Proteome of wild-type Paracoccus denitrificans PD1222 cells grown anaerobically on nitrate (rows 1–466 of 2334)

Paracoccus denitrificans is a soil alphaproteobacterium and a model for denitrification, the stepwise respiratory reduction of nitrate through nitrite, nitric oxide and nitrous oxide to dinitrogen gas. These wild-type cells were grown without oxygen in a mineral salts medium with succinate as the carbon source and 30 mM nitrate as both nitrogen source and terminal electron acceptor. They were harvested in early growth and broken open whole for protein analysis. They serve as the reference strain in a study of the NtrYX two-component regulatory system.

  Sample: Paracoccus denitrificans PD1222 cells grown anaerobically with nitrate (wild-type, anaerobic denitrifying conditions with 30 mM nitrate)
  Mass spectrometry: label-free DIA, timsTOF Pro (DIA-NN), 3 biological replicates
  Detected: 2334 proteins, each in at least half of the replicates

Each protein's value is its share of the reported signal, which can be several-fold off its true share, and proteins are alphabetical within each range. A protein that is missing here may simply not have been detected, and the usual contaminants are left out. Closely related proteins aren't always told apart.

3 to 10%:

| symbol | protein name |
| --- | --- |
| groS | 10 kDa chaperonin |
| pazS | Pseudoazurin |
| Pden_2763 | Outer membrane porin |
| Pden_4461 | Nitrogen regulatory protein P-II |

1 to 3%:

| gene | protein name |
| --- | --- |
| groEL1 | Chaperonin GroEL |
| nirS | Nitrite reductase |
| Pden_0954 | Cold-shock DNA-binding protein family |
| Pden_3645 | DUF465 domain-containing protein |
| tuf1 | Elongation factor Tu |

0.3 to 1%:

| gene | name |
| --- | --- |
| acpP | Acyl carrier protein |
| atpA | ATP synthase subunit alpha |
| atpC | ATP synthase epsilon chain |
| atpD | ATP synthase subunit beta |
| atpH | ATP synthase subunit delta |
| bapA | Biofilm-associated protein |
| cpoB | Cell division coordinator CpoB |
| cycA | Cytochrome c-550 |
| dnaK | Chaperone protein DnaK |
| eno | Enolase |
| frr | Ribosome-recycling factor |
| fusA | Elongation factor G |
| grpE | Protein GrpE |
| katG | Catalase-peroxidase |
| mdh | Malate dehydrogenase |
| norC | Nitric oxide reductase subunit C |
| Pden_0405 | Histone family protein DNA-binding protein |
| Pden_0518 | Superoxide dismutase |
| Pden_0616 | Bacterioferritin |
| Pden_0664 | TRAP transporter solute receptor, TAXI family |
| Pden_0716 | Amino acid ABC transporter substrate-binding protein, PAAT family |
| Pden_0793 | L-aspartate-binding protein / L-glutamate-binding protein / L-glutamine-binding protein / L-asparagine-binding protein |
| Pden_0829 | Extracellular solute-binding protein, family 1 |
| Pden_0892 | YceI family protein |
| Pden_0959 | Phasin |
| Pden_1328 | Extracellular solute-binding protein, family 5 |
| Pden_1671 | Extracellular solute-binding protein, family 5 |
| Pden_1798 | Sulfate ABC transporter, periplasmic sulfate-binding protein |
| Pden_1854 | zf-CHCC domain-containing protein |
| Pden_1916 | Peptidyl-prolyl cis-trans isomerase |
| Pden_1917 | Peptidyl-prolyl cis-trans isomerase |
| Pden_2152 | Extracellular solute-binding protein, family 1 |
| Pden_2566 | ATP-binding protein |
| Pden_2598 | Parvulin-like PPIase |
| Pden_2610 | TonB-dependent receptor |
| Pden_2623 | Peptidase inhibitor I78 family protein |
| Pden_2782 | Histone family protein nucleoid-structuring protein H-NS |
| Pden_2793 | Thioredoxin |
| Pden_2862 | DUF1476 domain-containing protein |
| Pden_2961 | Isocitrate dehydrogenase |
| Pden_2980 | Periplasmic binding protein |
| Pden_3932 | Amino acid/amide ABC transporter substrate-binding protein, HAAT family |
| Pden_4224 | Hemerythrin domain-containing protein |
| Pden_4308 | Lipoprotein, YaeC family |
| Pden_4344 | Sulfate ABC transporter, periplasmic sulfate-binding protein |
| Pden_4462 | Glutamine synthetase |
| Pden_4465 | Glyceraldehyde-3-phosphate dehydrogenase |
| purS | Phosphoribosylformylglycinamidine synthase subunit PurS |
| rplA | Large ribosomal subunit protein uL1 |
| rplD | Large ribosomal subunit protein uL4 |
| rplI | Large ribosomal subunit protein bL9 |
| rplL | Large ribosomal subunit protein bL12 |
| rplQ | Large ribosomal subunit protein bL17 |
| rplR | Large ribosomal subunit protein uL18 |
| rplY | Large ribosomal subunit protein bL25 |
| rpmB | Large ribosomal subunit protein bL28 |
| rpsB | Small ribosomal subunit protein uS2 |
| rpsP | Small ribosomal subunit protein bS16 |
| sucC | Succinate--CoA ligase [ADP-forming] subunit beta |
| sucD | Succinate--CoA ligase |
| tig | Trigger factor |
| tsf | Elongation factor Ts |

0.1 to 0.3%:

| gene | name |
| --- | --- |
| adk | Adenylate kinase |
| atpF | ATP synthase subunit b |
| bamA | Outer membrane protein assembly factor BamA |
| dksA | RNA polymerase-binding transcription factor DksA |
| fumC | Fumarate hydratase class II |
| gatC | Aspartyl/glutamyl-tRNA(Asn/Gln) amidotransferase subunit C |
| greA | Transcription elongation factor GreA |
| hpf | Ribosome hibernation promoting factor |
| infA | Translation initiation factor IF-1 |
| minE | Cell division topological specificity factor |
| norQ | Protein NorQ |
| nosZ | Nitrous-oxide reductase |
| nuoC | NADH-quinone oxidoreductase subunit C |
| nusA | Transcription termination/antitermination protein NusA |
| pckA | Phosphoenolpyruvate carboxykinase (ATP) |
| Pden_0036 | NlpA lipoprotein |
| Pden_0090 | Formyl_trans_N domain-containing protein |
| Pden_0093 | Polysaccharide biosynthesis protein CapD |
| Pden_0255 | Uncharacterized protein |
| Pden_0511 | Putative cytochrome c-type biogenesis protein, CycH |
| Pden_0531 | Nitrogen-fixing NifU domain protein |
| Pden_0554 | Dihydrolipoyllysine-residue succinyltransferase component of 2-oxoglutarate dehydrogenase complex |
| Pden_0658 | Ferredoxin--NADP reductase |
| Pden_0814 | D-3-phosphoglycerate dehydrogenase |
| Pden_0848 | Malate dehydrogenase (Oxaloacetate-decarboxylating) (NADP(+)), Phosphate acetyltransferase |
| Pden_0849 | Putative outer membrane protein |
| Pden_0973 | Uncharacterized protein |
| Pden_1362 | Periplasmic binding protein |
| Pden_1368 | TonB-dependent receptor |
| Pden_1377 | Glutathione-dependent peroxiredoxin |
| Pden_1381 | Invasion associated locus B family protein |
| Pden_1382 | Periplasmic serine endoprotease DegP-like |
| Pden_1391 | BolA family protein |
| Pden_1392 | Glutaredoxin |
| Pden_1551 | DUF481 domain-containing protein |
| Pden_1563 | TRAP dicarboxylate transporter-DctP subunit |
| Pden_1736 | Peptidase_M75 domain-containing protein |
| Pden_1766 | Nucleoside-binding protein |
| Pden_1826 | Ferredoxin |
| Pden_1830 | Sterol-binding domain protein |
| Pden_1856 | Histidine triad (HIT) protein |
| Pden_1882 | Uncharacterized protein |
| Pden_1920 | Fructose-bisphosphate aldolase |
| Pden_1996 | Phage tail protein |
| Pden_2026 | Acetyl-CoA acetyltransferase |
| Pden_2046 | TonB-dependent receptor |
| Pden_2095 | DSBA oxidoreductase |
| Pden_2151 | Polyamine ABC trasnporter, periplasmic polyamine-binding protein |
| Pden_2164 | GatB/Yqey domain protein |
| Pden_2178 | Methylmalonyl-CoA epimerase |
| Pden_2214 | Accessory factor UbiK family protein |
| Pden_2307 | Cytochrome c1 |
| Pden_2490 | Cytochrome d1, heme region |
| Pden_2504 | Invasion associated locus B family protein |
| Pden_2550 | Electron transfer flavoprotein beta-subunit |
| Pden_2551 | Electron transfer flavoprotein, alpha subunit |
| Pden_2686 | DUF2125 domain-containing protein |
| Pden_2755 | Aldehyde dehydrogenase |
| Pden_2756 | Alkyl hydroperoxide reductase C |
| Pden_2845 | Glutamate--cysteine ligase |
| Pden_2882 | 5'-Nucleotidase domain protein |
| Pden_2951 | Toxic anion resistance family protein |
| Pden_3636 | OmpW family protein |
| Pden_3648 | Nucleoid-associated protein Pden_3648 |
| Pden_3653 | Cold-shock DNA-binding protein family |
| Pden_3670 | Protein HflK |
| Pden_3673 | Aminopyrimidine aminohydrolase |
| Pden_3705 | Amino acid ABC transporter substrate-binding protein, PAAT family |
| Pden_3716 | Citrate synthase |
| Pden_3786 | 30S ribosomal protein S1 |
| Pden_3806 | Single-stranded DNA-binding protein |
| Pden_3890 | Acetyltransferase component of pyruvate dehydrogenase complex |
| Pden_3910 | Endoribonuclease L-PSP |
| Pden_3966 | FeS assembly ATPase SufC |
| Pden_4017 | Amino acid/amide ABC transporter substrate-binding protein, HAAT family |
| Pden_4024 | Beta-lactamase hydrolase-like protein phosphatase-like domain-containing protein |
| Pden_4235 | Respiratory nitrate reductase beta subunit |
| Pden_4382 | TonB-dependent receptor |
| Pden_4444 | DUF1775 domain-containing protein |
| Pden_4447 | Extracellular solute-binding protein, family 1 |
| Pden_4474 | Polymer-forming cytoskeletal protein |
| Pden_4502 | ABC polyamine transporter, periplasmic substrate-binding protein |
| Pden_4521 | DUF2125 domain-containing protein |
| Pden_4715 | TRAP dicarboxylate transporter, DctP subunit |
| Pden_5095 | Amino acid/amide ABC transporter substrate-binding protein, HAAT family |
| pgk | Phosphoglycerate kinase |
| pnp | Polyribonucleotide nucleotidyltransferase |
| rplC | Large ribosomal subunit protein uL3 |
| rplE | Large ribosomal subunit protein uL5 |
| rplF | Large ribosomal subunit protein uL6 |
| rplJ | Large ribosomal subunit protein uL10 |
| rplT | Large ribosomal subunit protein bL20 |
| rplU | Large ribosomal subunit protein bL21 |
| rplV | Large ribosomal subunit protein uL22 |
| rplW | Large ribosomal subunit protein uL23 |
| rplX | Large ribosomal subunit protein uL24 |
| rpmC | 50S ribosomal protein L29 |
| rpmD | Large ribosomal subunit protein uL30 |
| rpmE | Large ribosomal subunit protein bL31 |
| rpoA | DNA-directed RNA polymerase subunit alpha |
| rpoB | DNA-directed RNA polymerase subunit beta |
| rpoZ | DNA-directed RNA polymerase subunit omega |
| rpsD | Small ribosomal subunit protein uS4 |
| rpsG | Small ribosomal subunit protein uS7 |
| rpsH | Small ribosomal subunit protein uS8 |
| rpsI | 30S ribosomal protein S9 |
| rpsJ | Small ribosomal subunit protein uS10 |
| rpsM | Small ribosomal subunit protein uS13 |
| rpsO | Small ribosomal subunit protein uS15 |
| rpsR | Small ribosomal subunit protein bS18 |
| tal | Probable transaldolase |
| yajC | Sec translocon accessory complex subunit YajC |

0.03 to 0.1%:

| gene | name |
| --- | --- |
| adh | Aldehyde dehydrogenase |
| ahcY | Adenosylhomocysteinase |
| alaS | Alanine--tRNA ligase |
| argB | Acetylglutamate kinase |
| argG | Argininosuccinate synthase |
| argJ | Arginine biosynthesis bifunctional protein ArgJ |
| asd | Aspartate-semialdehyde dehydrogenase |
| aspS | Aspartate--tRNA(Asp/Asn) ligase |
| atpG | ATP synthase gamma chain |
| bamD | Outer membrane protein assembly factor BamD |
| carA | Carbamoyl-phosphate synthase small chain |
| carB | Carbamoyl-phosphate synthase large chain |
| ccmE | Cytochrome c-type biogenesis protein CcmE |
| clpP | ATP-dependent Clp protease proteolytic subunit |
| clpX | ATP-dependent Clp protease ATP-binding subunit ClpX |
| cmk | Cytidylate kinase |
| coaD | Phosphopantetheine adenylyltransferase |
| dapD | 2,3,4,5-tetrahydropyridine-2,6-dicarboxylate N-succinyltransferase |
| dut | Deoxyuridine 5'-triphosphate nucleotidohydrolase |
| efp | Elongation factor P |
| ettA | Energy-dependent translational throttle protein EttA |
| ftsH | ATP-dependent zinc metalloprotease FtsH |
| ftsZ | Cell division protein FtsZ |
| gcvP | Glycine dehydrogenase (decarboxylating) |
| gltX1 | Glutamate--tRNA ligase 1 |
| glyA | Serine hydroxymethyltransferase |
| guaA | GMP synthase [glutamine-hydrolyzing] |
| guaB | Inosine-5'-monophosphate dehydrogenase |
| ihfA | Integration host factor subunit alpha |
| ihfB | Integration host factor subunit beta |
| ilvC | Ketol-acid reductoisomerase (NADP(+)) |
| ilvD | Dihydroxy-acid dehydratase |
| infB | Translation initiation factor IF-2 |
| leuB | 3-isopropylmalate dehydrogenase |
| leuD | 3-isopropylmalate dehydratase small subunit |
| lptA | Lipopolysaccharide export system protein LptA |
| lpxA | Acyl-[acyl-carrier-protein]--UDP-N-acetylglucosamine O-acyltransferase |
| lysS | Lysine--tRNA ligase |
| metK | S-adenosylmethionine synthase |
| metZ | O-succinylhomoserine sulfhydrylase |
| ndk | Nucleoside diphosphate kinase |
| nuoD | NADH-quinone oxidoreductase subunit D |
| nuoI | NADH-quinone oxidoreductase subunit I |
| nusB | Transcription antitermination protein NusB |
| pal | Peptidoglycan-associated protein |
| parE | DNA topoisomerase 4 subunit B |
| Pden_0007 | ParB-like partition protein |
| Pden_0042 | Hydroxymethylpyrimidine kinase / phosphomethylpyrimidine kinase |
| Pden_0104 | Pilus assembly protein HicB |
| Pden_0281 | Hydroxyectoine-binding protein / ectoine-binding protein |
| Pden_0393 | Uncharacterized protein |
| Pden_0401 | SH3, type 3 domain protein |
| Pden_0431 | Lipoprotein |
| Pden_0439 | Uncharacterized protein |
| Pden_0482 | SpoVT/AbrB domain protein |
| Pden_0488 | Glutamate synthase (NADPH) large subunit |
| Pden_0490 | Glutamate synthase (NADPH) small subunit |
| Pden_0505 | Mannose-binding protein / fructose-binding protein / ribose-binding protein |
| Pden_0528 | Nucleoside-binding protein |
| Pden_0537 | Peptidoglycan-binding domain 1 protein |
| Pden_0551 | Dihydrolipoyl dehydrogenase |
| Pden_0555 | Alpha-ketoglutarate dehydrogenase |
| Pden_0563 | Citryl-CoA lyase |
| Pden_0569 | Succinate dehydrogenase flavoprotein subunit |
| Pden_0572 | Succinate dehydrogenase iron-sulfur subunit |
| Pden_0574 | UPF0173 metal-dependent hydrolase Pden_0574 |
| Pden_0577 | Excalibur calcium-binding domain-containing protein |
| Pden_0599 | DUF1330 domain-containing protein |
| Pden_0608 | Extracellular solute-binding protein, family 5 |
| Pden_0611 | Dihydrolipoyl dehydrogenase |
| Pden_0626 | OmpA/MotB domain protein |
| Pden_0630 | Aromatic amino acid aminotransferase apoenzyme |
| Pden_0631 | 3-mercaptopyruvate sulfurtransferase |
| Pden_0648 | Aminotransferase, class I and II |
| Pden_0651 | Transcriptional regulator, AsnC family |
| Pden_0654 | DUF2849 domain-containing protein |
| Pden_0655 | Nitrite/sulfite reductase, hemoprotein beta-component, ferrodoxin domain protein |
| Pden_0657 | DUF934 domain-containing protein |
| Pden_0691 | Chorismate mutase |
| Pden_0796 | L-aspartate ABC transporter ATP-binding protein / L-glutamine ABC transporter ATP-binding protein / L-glutamate ABC transporter ATP-binding protein / L-asparagine ABC transporter ATP-binding protein |
| Pden_0807 | ErfK/YbiS/YcfS/YnhG family protein |
| Pden_0813 | Phosphoserine transaminase |
| Pden_0854 | MORN repeat-containing protein |
| Pden_0857 | Enoyl-[acyl-carrier-protein] reductase |
| Pden_0862 | Aspartokinase |
| Pden_0883 | Metallopeptidase family protein |
| Pden_0893 | Cytochrome-c peroxidase |
| Pden_0899 | Parvulin-like PPIase |
| Pden_0908 | Twin-arginine translocation protein, TatB subunit |
| Pden_0926 | DUF305 domain-containing protein |
| Pden_0932 | 3-hydroxybutyrate dehydrogenase |
| Pden_1245 | 2-dehydro-3-deoxy-phosphogluconate aldolase |
| Pden_1248 | Extracellular solute-binding protein, family 5 |
| Pden_1267 | NADH:ubiquinone oxidoreductase 17.2 kD subunit |
| Pden_1271 | Biotin carboxylase |
| Pden_1272 | Biotin carboxyl carrier protein of acetyl-CoA carboxylase |
| Pden_1275 | Transketolase |
| Pden_1306 | Cobyrinic acid a,c-diamide synthase |
| Pden_1309 | ETC complex I subunit conserved region |
| Pden_1314 | Periplasmic glucan biosynthesis protein, MdoG |
| Pden_1320 | Co-chaperone DjlA N-terminal domain-containing protein |
| Pden_1323 | Pyridoxamine 5'-phosphate oxidase-related, FMN-binding protein |
| Pden_1516 | DUF2285 domain-containing protein |
| Pden_1545 | Histone family protein nucleoid-structuring protein H-NS |
| Pden_1559 | Polysaccharide export protein |
| Pden_1650 | 3-oxoacyl-[acyl-carrier-protein] synthase I |
| Pden_1681 | Monosaccharide ABC transporter substrate-binding protein, CUT2 family |
| Pden_1684 | Monosaccharide ABC transporter substrate-binding protein, CUT2 family |
| Pden_1740 | GapR-like DNA-binding domain-containing protein |
| Pden_1748 | MltA-interacting MipA family protein |
| Pden_1767 | Ferritin, Dps family protein |
| Pden_1769 | 3-oxoacyl-[acyl-carrier-protein] reductase |
| Pden_1770 | Malonyl CoA-acyl carrier protein transacylase |
| Pden_1780 | Efflux transporter, RND family, MFP subunit |
| Pden_1808 | Cytochrome c, class I |
| Pden_1819 | DSBA oxidoreductase |
| Pden_1823 | Peptidase M20 |
| Pden_1825 | Transcriptional regulator, CarD family |
| Pden_1828 | Helicase domain protein |
| Pden_1832 | Oligoendopeptidase, pepF/M3 family |
| Pden_1849 | UspA domain protein |
| Pden_1857 | Glycosyl transferase, family 14 |
| Pden_1881 | Cell division protein ZapA |
| Pden_1885 | DUF2147 domain-containing protein |
| Pden_1899 | Substrate-binding region of ABC-type glycine betaine transport system |
| Pden_1909 | Stringent starvation protein B |
| Pden_1911 | PRC domain-containing protein |
| Pden_1927 | DUF4177 domain-containing protein |
| Pden_1932 | DUF541 domain-containing protein |
| Pden_1933 | O-acetylhomoserine sulfhydrolase |
| Pden_1960 | DUF2948 family protein |
| Pden_1963 | Plasmid maintenance system antidote protein, XRE family |
| Pden_1995 | HemY domain protein |
| Pden_2001 | EVE domain-containing protein |
| Pden_2004 | Peptidoglycan-binding LysM |
| Pden_2023 | Redoxin domain protein |
| Pden_2027 | 3-oxoacyl-[acyl-carrier-protein] reductase |
| Pden_2031 | Trans-hexaprenyltranstransferase |
| Pden_2103 | Ureidoglycolate hydrolase |
| Pden_2106 | ErfK/YbiS/YcfS/YnhG family protein |
| Pden_2133 | Parvulin-like PPIase |
| Pden_2136 | Anthranilate synthase, component II |
| Pden_2169 | Acetolactate synthase |
| Pden_2170 | Acetolactate synthase |
| Pden_2189 | Cobaltochelatase CobS subunit |
| Pden_2208 | Thioredoxin reductase |
| Pden_2223 | Cytidine deaminase |
| Pden_2236 | Carboxymuconolactone decarboxylase |
| Pden_2241 | NADH-quinone oxidoreductase |
| Pden_2246 | NADH dehydrogenase subunit E |
| Pden_2305 | Ubiquinol-cytochrome c reductase iron-sulfur subunit |
| Pden_2325 | Glutathione-dependent peroxiredoxin |
| Pden_2349 | Short-chain dehydrogenase/reductase SDR |
| Pden_2371 | Thioredoxin domain |
| Pden_2386 | 2,3-dihydroxybenzoate-AMP ligase |
| Pden_2425 | TPR_21 domain-containing protein |
| Pden_2472 | Carbohydrate ABC transporter substrate-binding protein, CUT1 family |
| Pden_2493 | Siroheme decarboxylase |
| Pden_2495 | Cytochrome d1, heme region |
| Pden_2508 | Carboxyl-terminal protease |
| Pden_2531 | Cobalamin biosynthesis protein CobW |
| Pden_2544 | Cytochrome c, class II |
| Pden_2552 | 3-hydroxyacyl-CoA dehydrogenase |
| Pden_2557 | DUF2478 domain-containing protein |
| Pden_2578 | YkuD domain-containing protein |
| Pden_2580 | Allergen V5/Tpx-1 family protein |
| Pden_2581 | ErfK/YbiS/YcfS/YnhG family protein |
| Pden_2665 | Molybdenum ABC transporter, periplasmic molybdate-binding protein |
| Pden_2684 | DUF2853 family protein |
| Pden_2714 | Peptidase M16 domain protein |
| Pden_2716 | DUF3035 domain-containing protein |
| Pden_2727 | Type I secretion outer membrane protein, TolC family |
| Pden_2729 | Peptidase M23B |
| Pden_2736 | Endoribonuclease L-PSP |
| Pden_2764 | DUF3576 domain-containing protein |
| Pden_2776 | Mucoidy inhibitor MuiA family protein |
| Pden_2786 | Import inner membrane translocase, subunit Tim44 |
| Pden_2807 | GAF domain-containing protein |
| Pden_2834 | Beta sliding clamp |
| Pden_2838 | META domain-containing protein |
| Pden_2848 | Phosphotransferase system, phosphocarrier protein HPr |
| Pden_2872 | PfkB domain protein |
| Pden_2875 | OmpA/MotB domain protein |
| Pden_2883 | DUF952 domain-containing protein |
| Pden_2904 | 3-oxoacyl-[acyl-carrier-protein] synthase 2 |
| Pden_2956 | Carboxynorspermidine/carboxyspermidine decarboxylase |
| Pden_2959 | Hydrolase_4 domain-containing protein |
| Pden_2964 | Two component, sigma54 specific, transcriptional regulator, Fis family |
| Pden_3007 | TonB-dependent siderophore receptor |
| Pden_3156 | Histone family protein nucleoid-structuring protein H-NS |
| Pden_3556 | N-acetylneuraminate synthase |
| Pden_3587 | Outer membrane protein beta-barrel domain-containing protein |
| Pden_3591 | Addiction module antitoxin, RelB/DinJ family |
| Pden_3659 | Pyrophosphate phospho-hydrolase |
| Pden_3700 | Metal-dependent carboxypeptidase |
| Pden_3714 | Short-chain dehydrogenase/reductase SDR |
| Pden_3746 | Putative transcriptional regulator, XRE family |
| Pden_3788 | LapA_dom domain-containing protein |
| Pden_3861 | Pyridoxal-5'-phosphate-dependent enzyme, beta subunit |
| Pden_3880 | Chorismate mutase |
| Pden_3891 | Pyruvate dehydrogenase E1 component subunit beta |
| Pden_3931 | Amino acid/amide ABC transporter ATP-binding protein 1, HAAT family |
| Pden_3934 | Phospho-2-dehydro-3-deoxyheptonate aldolase |
| Pden_3946 | Phospholipase/Carboxylesterase |
| Pden_3950 | Uncharacterized protein |
| Pden_3967 | SufBD protein |
| Pden_3978 | Cytochrome c-type biogenesis protein |
| Pden_3980 | NUDIX hydrolase |
| Pden_4000 | Outer membrane chaperone Skp (OmpH) |
| Pden_4027 | Ferredoxin |
| Pden_4048 | NAD(P) transhydrogenase subunit alpha |
| Pden_4052 | Mucin-associated surface protein |
| Pden_4053 | Aminopeptidase N |
| Pden_4071 | NADPH-dependent FMN reductase |
| Pden_4129 | Two component, sigma54 specific, transcriptional regulator, Fis family |
| Pden_4134 | YjbH domain-containing protein |
| Pden_4144 | Pyruvate carboxylase |
| Pden_4190 | Carbohydrate ABC transporter substrate-binding protein, CUT1 family |
| Pden_4220 | FMN-binding domain protein |
| Pden_4232 | Parvulin-like PPIase |
| Pden_4234 | Respiratory nitrate reductase chaperone NarJ |
| Pden_4236 | Respiratory nitrate reductase alpha subunit apoprotein |
| Pden_4272 | Amino acid/amide ABC transporter substrate-binding protein, HAAT family |
| Pden_4294 | NmrA family protein |
| Pden_4301 | Aconitate hydratase |
| Pden_4315 | L-threonine synthase |
| Pden_4326 | Phosphate-specific transport system accessory protein PhoU |
| Pden_4330 | Phosphate ABC transporter substrate-binding protein, PhoT family |
| Pden_4373 | TonB-dependent siderophore receptor |
| Pden_4387 | Carbohydrate ABC transporter substrate-binding protein, CUT1 family |
| Pden_4393 | Glycerol-3-phosphate dehydrogenase |
| Pden_4423 | Phosphoglucomutase/phosphomannomutase alpha/beta/alpha domain I |
| Pden_4451 | Assimilatory nitrite reductase (NAD(P)H) small subunit |
| Pden_4452 | Assimilatory nitrite reductase (NAD(P)H) large subunit |
| Pden_4477 | Putative signal-transduction protein with CBS domains |
| Pden_4479 | Methylmalonate-semialdehyde dehydrogenase (Acylating) |
| Pden_4567 | (2R,3S)-2-methylisocitrate dehydratase |
| Pden_4654 | Class B acid phosphatase |
| Pden_4683 | 3-oxoacid CoA-transferase, A subunit |
| Pden_4684 | Butyryl-CoA:acetate CoA transferase |
| Pden_4708 | Glyoxalase/bleomycin resistance protein/dioxygenase |
| pdhA | Pyruvate dehydrogenase E1 component subunit alpha |
| pepA | Probable cytosol aminopeptidase |
| prfA | Peptide chain release factor 1 |
| prs | Ribose-phosphate pyrophosphokinase |
| purA | Adenylosuccinate synthetase |
| purD | Phosphoribosylamine--glycine ligase |
| purE | N5-carboxyaminoimidazole ribonucleotide mutase |
| purH | Bifunctional purine biosynthesis protein PurH |
| purL | Phosphoribosylformylglycinamidine synthase subunit PurL |
| purM | Phosphoribosylformylglycinamidine cyclo-ligase |
| pyrF | Orotidine 5'-phosphate decarboxylase |
| rbfA | Ribosome-binding factor A |
| rho | Transcription termination factor Rho |
| ribB | 3,4-dihydroxy-2-butanone 4-phosphate synthase |
| ribH | 6,7-dimethyl-8-ribityllumazine synthase |
| rimM | Ribosome maturation factor RimM |
| rimP | Ribosome maturation factor RimP |
| rplK | Large ribosomal subunit protein uL11 |
| rplN | Large ribosomal subunit protein uL14 |
| rplO | Large ribosomal subunit protein uL15 |
| rplP | Large ribosomal subunit protein uL16 |
| rpmI | Large ribosomal subunit protein bL35 |
| rpoC | DNA-directed RNA polymerase subunit beta' |
| rpsC | Small ribosomal subunit protein uS3 |
| rpsE | Small ribosomal subunit protein uS5 |
| rpsF | Small ribosomal subunit protein bS6 |
| rpsK | Small ribosomal subunit protein uS11 |
| rpsN | Small ribosomal subunit protein uS14 |
| rpsQ | Small ribosomal subunit protein uS17 |
| rpsS | Small ribosomal subunit protein uS19 |
| rpsT | Small ribosomal subunit protein bS20 |
| secA | Protein translocase subunit SecA |
| secB | Protein-export protein SecB |
| surE | 5'-nucleotidase SurE |
| tpiA | Triosephosphate isomerase |
| trpC | Indole-3-glycerol phosphate synthase |
| ubiU | Ubiquinone biosynthesis protein UbiU |
| ubiV | Ubiquinone biosynthesis protein UbiV |
| ureB | Urease subunit beta |
| ureC | Urease subunit alpha |
| ybeY | Endoribonuclease YbeY |
| znuA | High-affinity zinc uptake system protein ZnuA |

Denitrification machinery ranks high, including the copper protein pseudoazurin, the cd1-type nitrite reductase NirS, the nitric oxide reductase subunit NorC and cytochrome c-550, which together shuttle electrons to and through the nitrogen-oxide reductases. The nitrogen regulatory protein P-II and glutamine synthetase are also prominent, fitting cells that assimilate their nitrogen from nitrate rather than ammonium. Many periplasmic substrate-binding proteins of ABC transporters and an outer membrane porin appear among the abundant proteins, as is common in whole Gram-negative cells.